== rimM – Ribosome maturation factor RimM in Staphylococcus aureus ==

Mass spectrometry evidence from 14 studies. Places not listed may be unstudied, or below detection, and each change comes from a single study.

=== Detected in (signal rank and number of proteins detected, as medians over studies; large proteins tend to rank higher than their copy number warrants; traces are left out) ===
cultured cells | no. 760 of 1500 (12 studies, middle half 730 to 870)

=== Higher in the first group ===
pooled human serum (2 h) vs RPMI 1640 medium (2 h) — Staphylococcus aureus strain BPH2760 cultured cells — 2.2-fold (n=6)
pooled human serum (2 h) vs RPMI 1640 medium (2 h) — Staphylococcus aureus strain BPH2819 cultured cells — 1.5-fold (n=6)
monensin-resistant mutant 1 vs susceptible parent strain — Staphylococcus aureus USA300 JE2 strains grown in Mueller-Hinton broth — 1.4-fold (n=2)
monensin-resistant mutant 2 vs susceptible parent strain — Staphylococcus aureus USA300 JE2 strains grown in Mueller-Hinton broth — 1.6-fold (n=2)
monensin-resistant mutant 4 vs susceptible parent strain — Staphylococcus aureus USA300 JE2 strains grown in Mueller-Hinton broth — 1.5-fold (n=2)
growth in milk vs growth on bovine serum — Staphylococcus aureus JE2 (MRSA) cultures grown on agar — 1.6-fold (n=5)

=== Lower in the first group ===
growth on bovine serum vs growth on BHI — Staphylococcus aureus JE2 (MRSA) cultures grown on agar — 2.9-fold (n=5)
growth in milk vs growth on BHI — Staphylococcus aureus JE2 (MRSA) cultures grown on agar — 1.9-fold (n=5)